**SPAC17G8.02, Uncharacterized protein C17G8.02, Schizosaccharomyces pombe**

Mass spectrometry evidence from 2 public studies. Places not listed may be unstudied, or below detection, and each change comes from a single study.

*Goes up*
- thiamine (3 h, slp1 repression) vs no thiamine (3 h) — fission yeast p41-nmt1:slp1 cells grown in EMM — 2.2x (n=4)
- thiamine (4 h, slp1 repression) vs 0 h — fission yeast p41-nmt1:slp1 cells grown in EMM — 2.5x (n=4)
- thiamine (5 h, slp1 repression) vs 0 h — fission yeast p41-nmt1:slp1 cells grown in EMM — 3.2x (n=4)
- thiamine (6 h, slp1 repression) vs 0 h — fission yeast p41-nmt1:slp1 cells grown in EMM — 3.6x (n=4)
- phosphate-free medium for 8 h vs before starvation — Schizosaccharomyces pombe whole-cell lysates — 1.7x